== S-adenosylmethionine synthase (PF3D7_0922200) in Plasmodium falciparum [Q7K6A4] ==

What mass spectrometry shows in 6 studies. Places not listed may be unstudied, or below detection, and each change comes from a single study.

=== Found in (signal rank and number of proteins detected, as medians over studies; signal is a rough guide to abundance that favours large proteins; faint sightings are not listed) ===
- asexual blood stage (Plasmodium falciparum with Homo sapiens); #31 of 5900 (1 study)
- cultured cells; #54 of 3500 (3 studies, 11 to 93)
- cultured cells (Plasmodium falciparum with Homo sapiens); #68 of 2500 (1 study)
- gametocytes; #340 of 4300 (1 study)
- stage V gametocytes; #1000 of 2300 (1 study)